# Oryza sativa Os03g0801600 protein (Os03g0801600)

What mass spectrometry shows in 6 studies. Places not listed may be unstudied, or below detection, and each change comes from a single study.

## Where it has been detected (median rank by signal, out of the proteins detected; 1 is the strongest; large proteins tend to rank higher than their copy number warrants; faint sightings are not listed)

seed  #1100 of 6000 (1 study)
seedling  #1000 of 4200 (1 study)
leaf  #1400 of 7500 (3 studies, 940 to 3600)
shoot (Oryza sativa with Rhizoctonia solani)  #1200 of 4300 (1 study)
shoot  #1200 of 4300 (1 study)

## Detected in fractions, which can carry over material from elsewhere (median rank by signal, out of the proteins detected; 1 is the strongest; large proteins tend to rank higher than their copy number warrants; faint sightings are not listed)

leaf sheath, plasma membrane  #230 of 1900 (1 study)
shoot, extracellular vesicles  #890 of 3900 (1 study)
shoot, extracellular vesicles (Oryza sativa with Rhizoctonia solani)  #980 of 3300 (1 study)